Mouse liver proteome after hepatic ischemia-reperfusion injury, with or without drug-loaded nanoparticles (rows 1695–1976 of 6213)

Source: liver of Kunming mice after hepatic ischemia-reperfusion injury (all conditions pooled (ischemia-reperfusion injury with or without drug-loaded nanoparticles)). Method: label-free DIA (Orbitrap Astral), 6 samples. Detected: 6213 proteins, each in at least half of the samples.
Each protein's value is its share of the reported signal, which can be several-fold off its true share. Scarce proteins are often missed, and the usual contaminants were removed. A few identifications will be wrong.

{"Rank": 1695, "Symbol": "Prkar2a", "Amount (ppm)": 85, "Found in": "6/6"}
{"Rank": 1696, "Symbol": "P06330", "Amount (ppm)": 85, "Found in": "6/6"}
{"Rank": 1697, "Symbol": "Sptb", "Amount (ppm)": 85, "Found in": "6/6"}
{"Rank": 1698, "Symbol": "Gmps", "Amount (ppm)": 85, "Found in": "6/6"}
{"Rank": 1699, "Symbol": "Galt", "Amount (ppm)": 85, "Found in": "6/6"}
{"Rank": 1700, "Symbol": "Atp6v1b2", "Amount (ppm)": 85, "Found in": "6/6"}
{"Rank": 1701, "Symbol": "Coa3", "Amount (ppm)": 85, "Found in": "6/6"}
{"Rank": 1702, "Symbol": "Hdac1", "Amount (ppm)": 85, "Found in": "6/6"}
{"Rank": 1703, "Symbol": "Cfi", "Amount (ppm)": 85, "Found in": "6/6"}
{"Rank": 1704, "Symbol": "Pdap1", "Amount (ppm)": 85, "Found in": "6/6"}
{"Rank": 1705, "Symbol": "Csde1", "Amount (ppm)": 85, "Found in": "6/6"}
{"Rank": 1706, "Symbol": "Tmem126a", "Amount (ppm)": 85, "Found in": "6/6"}
{"Rank": 1707, "Symbol": "Hsph1", "Amount (ppm)": 85, "Found in": "6/6"}
{"Rank": 1708, "Symbol": "Cenpv", "Amount (ppm)": 85, "Found in": "6/6"}
{"Rank": 1709, "Symbol": "Sf1", "Amount (ppm)": 85, "Found in": "6/6"}
{"Rank": 1710, "Symbol": "Nomo1", "Amount (ppm)": 84, "Found in": "6/6"}
{"Rank": 1711, "Symbol": "Mpi", "Amount (ppm)": 84, "Found in": "6/6"}
{"Rank": 1712, "Symbol": "Ssbp1", "Amount (ppm)": 84, "Found in": "6/6"}
{"Rank": 1713, "Symbol": "Orm2", "Amount (ppm)": 84, "Found in": "5/6"}
{"Rank": 1714, "Symbol": "Cops8", "Amount (ppm)": 84, "Found in": "6/6"}
{"Rank": 1715, "Symbol": "Coq6", "Amount (ppm)": 84, "Found in": "6/6"}
{"Rank": 1716, "Symbol": "Upf1", "Amount (ppm)": 84, "Found in": "6/6"}
{"Rank": 1717, "Symbol": "Pxn", "Amount (ppm)": 84, "Found in": "6/6"}
{"Rank": 1718, "Symbol": "Ap2a1", "Amount (ppm)": 84, "Found in": "6/6"}
{"Rank": 1719, "Symbol": "Slc43a1", "Amount (ppm)": 84, "Found in": "6/6"}
{"Rank": 1720, "Symbol": "Dpysl2", "Amount (ppm)": 84, "Found in": "6/6"}
{"Rank": 1721, "Symbol": "Bag3", "Amount (ppm)": 84, "Found in": "6/6"}
{"Rank": 1722, "Symbol": "Cutc", "Amount (ppm)": 84, "Found in": "6/6"}
{"Rank": 1723, "Symbol": "Emc1", "Amount (ppm)": 84, "Found in": "6/6"}
{"Rank": 1724, "Symbol": "Snrpg", "Amount (ppm)": 84, "Found in": "6/6"}
{"Rank": 1725, "Symbol": "Mycbp", "Amount (ppm)": 84, "Found in": "6/6"}
{"Rank": 1726, "Symbol": "Afg3l2", "Amount (ppm)": 83, "Found in": "6/6"}
{"Rank": 1727, "Symbol": "Gfus", "Amount (ppm)": 83, "Found in": "6/6"}
{"Rank": 1728, "Symbol": "Lypla2", "Amount (ppm)": 83, "Found in": "6/6"}
{"Rank": 1729, "Symbol": "Cul2", "Amount (ppm)": 83, "Found in": "6/6"}
{"Rank": 1730, "Symbol": "Ufl1", "Amount (ppm)": 83, "Found in": "6/6"}
{"Rank": 1731, "Symbol": "Gfm1", "Amount (ppm)": 83, "Found in": "6/6"}
{"Rank": 1732, "Symbol": "Tomm40", "Amount (ppm)": 83, "Found in": "6/6"}
{"Rank": 1733, "Symbol": "Erlin2", "Amount (ppm)": 83, "Found in": "6/6"}
{"Rank": 1734, "Symbol": "Etnk2", "Amount (ppm)": 83, "Found in": "6/6"}
{"Rank": 1735, "Symbol": "Opa1", "Amount (ppm)": 83, "Found in": "6/6"}
{"Rank": 1736, "Symbol": "Parp3", "Amount (ppm)": 83, "Found in": "6/6"}
{"Rank": 1737, "Symbol": "Naga", "Amount (ppm)": 83, "Found in": "6/6"}
{"Rank": 1738, "Symbol": "Nutf2", "Amount (ppm)": 82, "Found in": "6/6"}
{"Rank": 1739, "Symbol": "Stat3", "Amount (ppm)": 82, "Found in": "6/6"}
{"Rank": 1740, "Symbol": "Acacb", "Amount (ppm)": 82, "Found in": "6/6"}
{"Rank": 1741, "Symbol": "Cyp2b10", "Amount (ppm)": 82, "Found in": "6/6"}
{"Rank": 1742, "Symbol": "Timm50", "Amount (ppm)": 82, "Found in": "6/6"}
{"Rank": 1743, "Symbol": "Pcbd2", "Amount (ppm)": 82, "Found in": "6/6"}
{"Rank": 1744, "Symbol": "Sec23ip", "Amount (ppm)": 82, "Found in": "6/6"}
{"Rank": 1745, "Symbol": "Dync1i2", "Amount (ppm)": 82, "Found in": "6/6"}
{"Rank": 1746, "Symbol": "Bag6", "Amount (ppm)": 82, "Found in": "6/6"}
{"Rank": 1747, "Symbol": "Cops2", "Amount (ppm)": 82, "Found in": "6/6"}
{"Rank": 1748, "Symbol": "Atp5if1", "Amount (ppm)": 82, "Found in": "6/6"}
{"Rank": 1749, "Symbol": "Stx18", "Amount (ppm)": 82, "Found in": "6/6"}
{"Rank": 1750, "Symbol": "Nploc4", "Amount (ppm)": 82, "Found in": "6/6"}
{"Rank": 1751, "Symbol": "Ppp1r3g", "Amount (ppm)": 82, "Found in": "6/6"}
{"Rank": 1752, "Symbol": "Mib1", "Amount (ppm)": 82, "Found in": "6/6"}
{"Rank": 1753, "Symbol": "Nat8f7/Nat8f3", "Amount (ppm)": 82, "Found in": "6/6"}
{"Rank": 1754, "Symbol": "Bche", "Amount (ppm)": 81, "Found in": "6/6"}
{"Rank": 1755, "Symbol": "Gcn1", "Amount (ppm)": 81, "Found in": "6/6"}
{"Rank": 1756, "Symbol": "Nop56", "Amount (ppm)": 81, "Found in": "6/6"}
{"Rank": 1757, "Symbol": "Eppk1", "Amount (ppm)": 80, "Found in": "6/6"}
{"Rank": 1758, "Symbol": "Rbbp7", "Amount (ppm)": 80, "Found in": "6/6"}
{"Rank": 1759, "Symbol": "Sf3b2", "Amount (ppm)": 80, "Found in": "6/6"}
{"Rank": 1760, "Symbol": "Lonp2", "Amount (ppm)": 80, "Found in": "6/6"}
{"Rank": 1761, "Symbol": "Bola1", "Amount (ppm)": 80, "Found in": "6/6"}
{"Rank": 1762, "Symbol": "Inpp5b", "Amount (ppm)": 80, "Found in": "6/6"}
{"Rank": 1763, "Symbol": "Ganc", "Amount (ppm)": 80, "Found in": "6/6"}
{"Rank": 1764, "Symbol": "Clint1", "Amount (ppm)": 80, "Found in": "6/6"}
{"Rank": 1765, "Symbol": "Prkag1", "Amount (ppm)": 80, "Found in": "6/6"}
{"Rank": 1766, "Symbol": "Ptpa", "Amount (ppm)": 80, "Found in": "6/6"}
{"Rank": 1767, "Symbol": "Metap2", "Amount (ppm)": 80, "Found in": "6/6"}
{"Rank": 1768, "Symbol": "Tbcc", "Amount (ppm)": 80, "Found in": "6/6"}
{"Rank": 1769, "Symbol": "Sorbs2", "Amount (ppm)": 80, "Found in": "6/6"}
{"Rank": 1770, "Symbol": "Itih1", "Amount (ppm)": 80, "Found in": "6/6"}
{"Rank": 1771, "Symbol": "Sgta", "Amount (ppm)": 80, "Found in": "6/6"}
{"Rank": 1772, "Symbol": "Emc6", "Amount (ppm)": 80, "Found in": "6/6"}
{"Rank": 1773, "Symbol": "Crip1", "Amount (ppm)": 80, "Found in": "6/6"}
{"Rank": 1774, "Symbol": "Ier3ip1", "Amount (ppm)": 79, "Found in": "6/6"}
{"Rank": 1775, "Symbol": "Fxr1", "Amount (ppm)": 79, "Found in": "6/6"}
{"Rank": 1776, "Symbol": "Itpa", "Amount (ppm)": 79, "Found in": "6/6"}
{"Rank": 1777, "Symbol": "Tbl2", "Amount (ppm)": 79, "Found in": "6/6"}
{"Rank": 1778, "Symbol": "Rhot1", "Amount (ppm)": 79, "Found in": "6/6"}
{"Rank": 1779, "Symbol": "Txndc12", "Amount (ppm)": 79, "Found in": "6/6"}
{"Rank": 1780, "Symbol": "Slc25a12", "Amount (ppm)": 79, "Found in": "6/6"}
{"Rank": 1781, "Symbol": "Stag2", "Amount (ppm)": 79, "Found in": "6/6"}
{"Rank": 1782, "Symbol": "Angptl6", "Amount (ppm)": 79, "Found in": "6/6"}
{"Rank": 1783, "Symbol": "Mocs1", "Amount (ppm)": 79, "Found in": "6/6"}
{"Rank": 1784, "Symbol": "Asph", "Amount (ppm)": 79, "Found in": "6/6"}
{"Rank": 1785, "Symbol": "Otub1", "Amount (ppm)": 79, "Found in": "6/6"}
{"Rank": 1786, "Symbol": "Cd302", "Amount (ppm)": 79, "Found in": "6/6"}
{"Rank": 1787, "Symbol": "Hdhd2", "Amount (ppm)": 79, "Found in": "6/6"}
{"Rank": 1788, "Symbol": "Hp1bp3", "Amount (ppm)": 79, "Found in": "6/6"}
{"Rank": 1789, "Symbol": "Rock1", "Amount (ppm)": 79, "Found in": "6/6"}
{"Rank": 1790, "Symbol": "Esam", "Amount (ppm)": 79, "Found in": "6/6"}
{"Rank": 1791, "Symbol": "Lum", "Amount (ppm)": 79, "Found in": "6/6"}
{"Rank": 1792, "Symbol": "Dpf2", "Amount (ppm)": 79, "Found in": "6/6"}
{"Rank": 1793, "Symbol": "Serping1", "Amount (ppm)": 79, "Found in": "6/6"}
{"Rank": 1794, "Symbol": "Rap1gds1", "Amount (ppm)": 79, "Found in": "6/6"}
{"Rank": 1795, "Symbol": "Cog6", "Amount (ppm)": 78, "Found in": "6/6"}
{"Rank": 1796, "Symbol": "Paqr9", "Amount (ppm)": 78, "Found in": "6/6"}
{"Rank": 1797, "Symbol": "Csk", "Amount (ppm)": 78, "Found in": "6/6"}
{"Rank": 1798, "Symbol": "Cpsf6", "Amount (ppm)": 78, "Found in": "6/6"}
{"Rank": 1799, "Symbol": "Arfgap2", "Amount (ppm)": 78, "Found in": "6/6"}
{"Rank": 1800, "Symbol": "Marcks", "Amount (ppm)": 78, "Found in": "6/6"}
{"Rank": 1801, "Symbol": "Nup85", "Amount (ppm)": 78, "Found in": "6/6"}
{"Rank": 1802, "Symbol": "Nme3", "Amount (ppm)": 78, "Found in": "6/6"}
{"Rank": 1803, "Symbol": "Gart", "Amount (ppm)": 78, "Found in": "6/6"}
{"Rank": 1804, "Symbol": "Srp54", "Amount (ppm)": 78, "Found in": "6/6"}
{"Rank": 1805, "Symbol": "Diablo", "Amount (ppm)": 78, "Found in": "6/6"}
{"Rank": 1806, "Symbol": "Fahd2a", "Amount (ppm)": 78, "Found in": "6/6"}
{"Rank": 1807, "Symbol": "Tmem109", "Amount (ppm)": 78, "Found in": "6/6"}
{"Rank": 1808, "Symbol": "As3mt", "Amount (ppm)": 78, "Found in": "6/6"}
{"Rank": 1809, "Symbol": "Fetub", "Amount (ppm)": 78, "Found in": "6/6"}
{"Rank": 1810, "Symbol": "Uba5", "Amount (ppm)": 77, "Found in": "6/6"}
{"Rank": 1811, "Symbol": "Cdo1", "Amount (ppm)": 77, "Found in": "6/6"}
{"Rank": 1812, "Symbol": "Tsn", "Amount (ppm)": 77, "Found in": "6/6"}
{"Rank": 1813, "Symbol": "Fads2", "Amount (ppm)": 77, "Found in": "6/6"}
{"Rank": 1814, "Symbol": "Parva", "Amount (ppm)": 77, "Found in": "6/6"}
{"Rank": 1815, "Symbol": "Metap1", "Amount (ppm)": 77, "Found in": "6/6"}
{"Rank": 1816, "Symbol": "Ufc1", "Amount (ppm)": 77, "Found in": "6/6"}
{"Rank": 1817, "Symbol": "Atp6v0d1", "Amount (ppm)": 77, "Found in": "6/6"}
{"Rank": 1818, "Symbol": "Ahcyl1", "Amount (ppm)": 77, "Found in": "6/6"}
{"Rank": 1819, "Symbol": "Ppm1g", "Amount (ppm)": 77, "Found in": "6/6"}
{"Rank": 1820, "Symbol": "Fcgr2", "Amount (ppm)": 76, "Found in": "6/6"}
{"Rank": 1821, "Symbol": "Septin2", "Amount (ppm)": 76, "Found in": "6/6"}
{"Rank": 1822, "Symbol": "Safb", "Amount (ppm)": 76, "Found in": "6/6"}
{"Rank": 1823, "Symbol": "Fcgrt", "Amount (ppm)": 76, "Found in": "6/6"}
{"Rank": 1824, "Symbol": "Vps18", "Amount (ppm)": 76, "Found in": "6/6"}
{"Rank": 1825, "Symbol": "Dhx15", "Amount (ppm)": 76, "Found in": "6/6"}
{"Rank": 1826, "Symbol": "Memo1", "Amount (ppm)": 76, "Found in": "6/6"}
{"Rank": 1827, "Symbol": "Pgm2", "Amount (ppm)": 76, "Found in": "6/6"}
{"Rank": 1828, "Symbol": "Emc4", "Amount (ppm)": 76, "Found in": "6/6"}
{"Rank": 1829, "Symbol": "Rnpep", "Amount (ppm)": 76, "Found in": "6/6"}
{"Rank": 1830, "Symbol": "Gfpt1", "Amount (ppm)": 76, "Found in": "6/6"}
{"Rank": 1831, "Symbol": "Lsm12", "Amount (ppm)": 76, "Found in": "6/6"}
{"Rank": 1832, "Symbol": "Lpp", "Amount (ppm)": 76, "Found in": "6/6"}
{"Rank": 1833, "Symbol": "Slc25a45", "Amount (ppm)": 76, "Found in": "6/6"}
{"Rank": 1834, "Symbol": "Ngp", "Amount (ppm)": 76, "Found in": "6/6"}
{"Rank": 1835, "Symbol": "Hsd3b7", "Amount (ppm)": 76, "Found in": "6/6"}
{"Rank": 1836, "Symbol": "Dnajb4", "Amount (ppm)": 75, "Found in": "6/6"}
{"Rank": 1837, "Symbol": "Ces2c", "Amount (ppm)": 75, "Found in": "6/6"}
{"Rank": 1838, "Symbol": "Myadm", "Amount (ppm)": 75, "Found in": "6/6"}
{"Rank": 1839, "Symbol": "Nub1", "Amount (ppm)": 75, "Found in": "6/6"}
{"Rank": 1840, "Symbol": "Denr", "Amount (ppm)": 75, "Found in": "6/6"}
{"Rank": 1841, "Symbol": "Btf3l4", "Amount (ppm)": 75, "Found in": "6/6"}
{"Rank": 1842, "Symbol": "Atg3", "Amount (ppm)": 75, "Found in": "6/6"}
{"Rank": 1843, "Symbol": "Rbks", "Amount (ppm)": 75, "Found in": "6/6"}
{"Rank": 1844, "Symbol": "Acsm3", "Amount (ppm)": 75, "Found in": "6/6"}
{"Rank": 1845, "Symbol": "Chm", "Amount (ppm)": 75, "Found in": "6/6"}
{"Rank": 1846, "Symbol": "Rab21", "Amount (ppm)": 75, "Found in": "6/6"}
{"Rank": 1847, "Symbol": "Tcea1", "Amount (ppm)": 75, "Found in": "6/6"}
{"Rank": 1848, "Symbol": "Col18a1", "Amount (ppm)": 75, "Found in": "6/6"}
{"Rank": 1849, "Symbol": "Eif1a", "Amount (ppm)": 75, "Found in": "6/6"}
{"Rank": 1850, "Symbol": "Tor1aip1", "Amount (ppm)": 75, "Found in": "6/6"}
{"Rank": 1851, "Symbol": "Coro1c", "Amount (ppm)": 75, "Found in": "6/6"}
{"Rank": 1852, "Symbol": "Cask", "Amount (ppm)": 75, "Found in": "6/6"}
{"Rank": 1853, "Symbol": "Ptma", "Amount (ppm)": 75, "Found in": "6/6"}
{"Rank": 1854, "Symbol": "Tapbpl", "Amount (ppm)": 74, "Found in": "6/6"}
{"Rank": 1855, "Symbol": "Cr1l", "Amount (ppm)": 74, "Found in": "6/6"}
{"Rank": 1856, "Symbol": "Bcl2l13", "Amount (ppm)": 74, "Found in": "6/6"}
{"Rank": 1857, "Symbol": "Pabpn1", "Amount (ppm)": 74, "Found in": "6/6"}
{"Rank": 1858, "Symbol": "Txn2", "Amount (ppm)": 74, "Found in": "6/6"}
{"Rank": 1859, "Symbol": "Snrpa", "Amount (ppm)": 74, "Found in": "6/6"}
{"Rank": 1860, "Symbol": "Bnip3", "Amount (ppm)": 74, "Found in": "6/6"}
{"Rank": 1861, "Symbol": "Lsm3", "Amount (ppm)": 74, "Found in": "6/6"}
{"Rank": 1862, "Symbol": "Fbxo6", "Amount (ppm)": 74, "Found in": "6/6"}
{"Rank": 1863, "Symbol": "Elavl1", "Amount (ppm)": 74, "Found in": "6/6"}
{"Rank": 1864, "Symbol": "Rab5if", "Amount (ppm)": 74, "Found in": "6/6"}
{"Rank": 1865, "Symbol": "Uchl3", "Amount (ppm)": 74, "Found in": "6/6"}
{"Rank": 1866, "Symbol": "Wbp2", "Amount (ppm)": 74, "Found in": "6/6"}
{"Rank": 1867, "Symbol": "Scfd1", "Amount (ppm)": 74, "Found in": "6/6"}
{"Rank": 1868, "Symbol": "Fubp1", "Amount (ppm)": 74, "Found in": "6/6"}
{"Rank": 1869, "Symbol": "Hnmt", "Amount (ppm)": 74, "Found in": "6/6"}
{"Rank": 1870, "Symbol": "Urod", "Amount (ppm)": 74, "Found in": "6/6"}
{"Rank": 1871, "Symbol": "Cyp46a1", "Amount (ppm)": 74, "Found in": "6/6"}
{"Rank": 1872, "Symbol": "Nfu1", "Amount (ppm)": 74, "Found in": "6/6"}
{"Rank": 1873, "Symbol": "Ppp1r7", "Amount (ppm)": 74, "Found in": "6/6"}
{"Rank": 1874, "Symbol": "Lin7a", "Amount (ppm)": 73, "Found in": "6/6"}
{"Rank": 1875, "Symbol": "Timm10", "Amount (ppm)": 73, "Found in": "6/6"}
{"Rank": 1876, "Symbol": "Adrm1", "Amount (ppm)": 73, "Found in": "6/6"}
{"Rank": 1877, "Symbol": "Srm", "Amount (ppm)": 73, "Found in": "6/6"}
{"Rank": 1878, "Symbol": "Ube2m", "Amount (ppm)": 73, "Found in": "6/6"}
{"Rank": 1879, "Symbol": "F11r", "Amount (ppm)": 73, "Found in": "6/6"}
{"Rank": 1880, "Symbol": "Qars1", "Amount (ppm)": 73, "Found in": "6/6"}
{"Rank": 1881, "Symbol": "Npepps", "Amount (ppm)": 73, "Found in": "6/6"}
{"Rank": 1882, "Symbol": "Copz2", "Amount (ppm)": 73, "Found in": "6/6"}
{"Rank": 1883, "Symbol": "Fn3krp", "Amount (ppm)": 73, "Found in": "6/6"}
{"Rank": 1884, "Symbol": "Gmfb", "Amount (ppm)": 73, "Found in": "6/6"}
{"Rank": 1885, "Symbol": "Tubb1", "Amount (ppm)": 73, "Found in": "6/6"}
{"Rank": 1886, "Symbol": "Rab9a", "Amount (ppm)": 73, "Found in": "6/6"}
{"Rank": 1887, "Symbol": "Slco2b1", "Amount (ppm)": 73, "Found in": "6/6"}
{"Rank": 1888, "Symbol": "Tmem160", "Amount (ppm)": 73, "Found in": "6/6"}
{"Rank": 1889, "Symbol": "Capns1", "Amount (ppm)": 73, "Found in": "6/6"}
{"Rank": 1890, "Symbol": "Pgp", "Amount (ppm)": 73, "Found in": "6/6"}
{"Rank": 1891, "Symbol": "Trappc3", "Amount (ppm)": 73, "Found in": "6/6"}
{"Rank": 1892, "Symbol": "Pnpt1", "Amount (ppm)": 73, "Found in": "6/6"}
{"Rank": 1893, "Symbol": "Kras", "Amount (ppm)": 73, "Found in": "6/6"}
{"Rank": 1894, "Symbol": "Myh14", "Amount (ppm)": 73, "Found in": "6/6"}
{"Rank": 1895, "Symbol": "Septin9", "Amount (ppm)": 73, "Found in": "6/6"}
{"Rank": 1896, "Symbol": "Rabep1", "Amount (ppm)": 73, "Found in": "6/6"}
{"Rank": 1897, "Symbol": "Usp10", "Amount (ppm)": 72, "Found in": "6/6"}
{"Rank": 1898, "Symbol": "Vat1", "Amount (ppm)": 72, "Found in": "6/6"}
{"Rank": 1899, "Symbol": "Hnrnpul1", "Amount (ppm)": 72, "Found in": "6/6"}
{"Rank": 1900, "Symbol": "Ca8", "Amount (ppm)": 72, "Found in": "6/6"}
{"Rank": 1901, "Symbol": "Czib", "Amount (ppm)": 72, "Found in": "6/6"}
{"Rank": 1902, "Symbol": "Anxa1", "Amount (ppm)": 72, "Found in": "6/6"}
{"Rank": 1903, "Symbol": "Dcps", "Amount (ppm)": 72, "Found in": "6/6"}
{"Rank": 1904, "Symbol": "Tpd52l2", "Amount (ppm)": 72, "Found in": "6/6"}
{"Rank": 1905, "Symbol": "Psmd9", "Amount (ppm)": 72, "Found in": "6/6"}
{"Rank": 1906, "Symbol": "Mat2a", "Amount (ppm)": 72, "Found in": "6/6"}
{"Rank": 1907, "Symbol": "Armc1", "Amount (ppm)": 72, "Found in": "6/6"}
{"Rank": 1908, "Symbol": "Cdipt", "Amount (ppm)": 72, "Found in": "6/6"}
{"Rank": 1909, "Symbol": "Rac2", "Amount (ppm)": 72, "Found in": "6/6"}
{"Rank": 1910, "Symbol": "Sf3b6", "Amount (ppm)": 72, "Found in": "6/6"}
{"Rank": 1911, "Symbol": "Kif5b", "Amount (ppm)": 72, "Found in": "6/6"}
{"Rank": 1912, "Symbol": "Rtf2", "Amount (ppm)": 72, "Found in": "6/6"}
{"Rank": 1913, "Symbol": "Ero1a", "Amount (ppm)": 72, "Found in": "6/6"}
{"Rank": 1914, "Symbol": "Sh3bgrl3", "Amount (ppm)": 71, "Found in": "6/6"}
{"Rank": 1915, "Symbol": "Chmp4b", "Amount (ppm)": 71, "Found in": "6/6"}
{"Rank": 1916, "Symbol": "Cyp2a4", "Amount (ppm)": 71, "Found in": "5/6"}
{"Rank": 1917, "Symbol": "Znf326", "Amount (ppm)": 71, "Found in": "6/6"}
{"Rank": 1918, "Symbol": "Cd47", "Amount (ppm)": 71, "Found in": "6/6"}
{"Rank": 1919, "Symbol": "Mtnd1", "Amount (ppm)": 71, "Found in": "6/6"}
{"Rank": 1920, "Symbol": "Slc25a21", "Amount (ppm)": 71, "Found in": "6/6"}
{"Rank": 1921, "Symbol": "Ctss", "Amount (ppm)": 71, "Found in": "6/6"}
{"Rank": 1922, "Symbol": "Mt1", "Amount (ppm)": 71, "Found in": "5/6"}
{"Rank": 1923, "Symbol": "Eefsec", "Amount (ppm)": 71, "Found in": "6/6"}
{"Rank": 1924, "Symbol": "Fam98b", "Amount (ppm)": 71, "Found in": "6/6"}
{"Rank": 1925, "Symbol": "Scamp1", "Amount (ppm)": 71, "Found in": "6/6"}
{"Rank": 1926, "Symbol": "C8a", "Amount (ppm)": 71, "Found in": "6/6"}
{"Rank": 1927, "Symbol": "Snx3", "Amount (ppm)": 71, "Found in": "6/6"}
{"Rank": 1928, "Symbol": "Sbds", "Amount (ppm)": 70, "Found in": "6/6"}
{"Rank": 1929, "Symbol": "Coq3", "Amount (ppm)": 70, "Found in": "6/6"}
{"Rank": 1930, "Symbol": "Sf3b1", "Amount (ppm)": 70, "Found in": "6/6"}
{"Rank": 1931, "Symbol": "Lgalsl", "Amount (ppm)": 70, "Found in": "6/6"}
{"Rank": 1932, "Symbol": "Rbm39", "Amount (ppm)": 70, "Found in": "6/6"}
{"Rank": 1933, "Symbol": "Tmem135", "Amount (ppm)": 70, "Found in": "6/6"}
{"Rank": 1934, "Symbol": "Akr1b8", "Amount (ppm)": 70, "Found in": "6/6"}
{"Rank": 1935, "Symbol": "Glg1", "Amount (ppm)": 70, "Found in": "6/6"}
{"Rank": 1936, "Symbol": "Vamp2", "Amount (ppm)": 70, "Found in": "6/6"}
{"Rank": 1937, "Symbol": "Pfas", "Amount (ppm)": 70, "Found in": "6/6"}
{"Rank": 1938, "Symbol": "Sfxn5", "Amount (ppm)": 70, "Found in": "6/6"}
{"Rank": 1939, "Symbol": "Ppt1", "Amount (ppm)": 70, "Found in": "6/6"}
{"Rank": 1940, "Symbol": "Ddx42", "Amount (ppm)": 69, "Found in": "6/6"}
{"Rank": 1941, "Symbol": "Myo1c", "Amount (ppm)": 69, "Found in": "6/6"}
{"Rank": 1942, "Symbol": "Srp68", "Amount (ppm)": 69, "Found in": "6/6"}
{"Rank": 1943, "Symbol": "Cbx1", "Amount (ppm)": 69, "Found in": "6/6"}
{"Rank": 1944, "Symbol": "Dnm2", "Amount (ppm)": 69, "Found in": "6/6"}
{"Rank": 1945, "Symbol": "Nln", "Amount (ppm)": 69, "Found in": "6/6"}
{"Rank": 1946, "Symbol": "Nudt5", "Amount (ppm)": 69, "Found in": "6/6"}
{"Rank": 1947, "Symbol": "Nucks1", "Amount (ppm)": 69, "Found in": "6/6"}
{"Rank": 1948, "Symbol": "Dst", "Amount (ppm)": 69, "Found in": "6/6"}
{"Rank": 1949, "Symbol": "Dhrs3", "Amount (ppm)": 69, "Found in": "6/6"}
{"Rank": 1950, "Symbol": "Sult2a2", "Amount (ppm)": 68, "Found in": "5/6"}
{"Rank": 1951, "Symbol": "Rala", "Amount (ppm)": 68, "Found in": "6/6"}
{"Rank": 1952, "Symbol": "Parp4", "Amount (ppm)": 68, "Found in": "6/6"}
{"Rank": 1953, "Symbol": "Aspa", "Amount (ppm)": 68, "Found in": "6/6"}
{"Rank": 1954, "Symbol": "Epb41l2", "Amount (ppm)": 68, "Found in": "6/6"}
{"Rank": 1955, "Symbol": "Erh", "Amount (ppm)": 68, "Found in": "6/6"}
{"Rank": 1956, "Symbol": "Nfia", "Amount (ppm)": 68, "Found in": "6/6"}
{"Rank": 1957, "Symbol": "Pon2", "Amount (ppm)": 68, "Found in": "6/6"}
{"Rank": 1958, "Symbol": "Epn1", "Amount (ppm)": 68, "Found in": "6/6"}
{"Rank": 1959, "Symbol": "Mug2", "Amount (ppm)": 68, "Found in": "5/6"}
{"Rank": 1960, "Symbol": "Cpq", "Amount (ppm)": 68, "Found in": "6/6"}
{"Rank": 1961, "Symbol": "Mrpl45", "Amount (ppm)": 68, "Found in": "6/6"}
{"Rank": 1962, "Symbol": "Numb", "Amount (ppm)": 68, "Found in": "6/6"}
{"Rank": 1963, "Symbol": "Myo9b", "Amount (ppm)": 68, "Found in": "6/6"}
{"Rank": 1964, "Symbol": "Igtp", "Amount (ppm)": 68, "Found in": "6/6"}
{"Rank": 1965, "Symbol": "Luc7l2", "Amount (ppm)": 68, "Found in": "6/6"}
{"Rank": 1966, "Symbol": "Blmh", "Amount (ppm)": 68, "Found in": "6/6"}
{"Rank": 1967, "Symbol": "S100a6", "Amount (ppm)": 68, "Found in": "6/6"}
{"Rank": 1968, "Symbol": "Cryzl1", "Amount (ppm)": 68, "Found in": "6/6"}
{"Rank": 1969, "Symbol": "Agt", "Amount (ppm)": 68, "Found in": "6/6"}
{"Rank": 1970, "Symbol": "Poldip2", "Amount (ppm)": 67, "Found in": "6/6"}
{"Rank": 1971, "Symbol": "Timm9", "Amount (ppm)": 67, "Found in": "6/6"}
{"Rank": 1972, "Symbol": "Pals2", "Amount (ppm)": 67, "Found in": "6/6"}
{"Rank": 1973, "Symbol": "Hsd3b5", "Amount (ppm)": 67, "Found in": "6/6"}
{"Rank": 1974, "Symbol": "Septin11", "Amount (ppm)": 67, "Found in": "6/6"}
{"Rank": 1975, "Symbol": "Sf3a3", "Amount (ppm)": 67, "Found in": "6/6"}
{"Rank": 1976, "Symbol": "Tfr2", "Amount (ppm)": 67, "Found in": "6/6"}